XP_013852605.1, selenium-binding protein 1 isoform X4, Sus scrofa

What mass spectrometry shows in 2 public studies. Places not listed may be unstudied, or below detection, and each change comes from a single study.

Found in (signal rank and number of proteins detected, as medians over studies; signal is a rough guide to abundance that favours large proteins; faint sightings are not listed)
  skeletal muscle	#600 of 1800 (2 studies, 460 to 730)
  biceps femoris muscle	#510 of 910 (1 study)
  skeletal muscle (thigh)	#780 of 1700 (1 study)
  heart	#680 of 1300 (2 studies, 500 to 860)
  triceps brachii muscle	#610 of 950 (1 study)
  skeletal muscle (upper arm)	#850 of 1600 (1 study)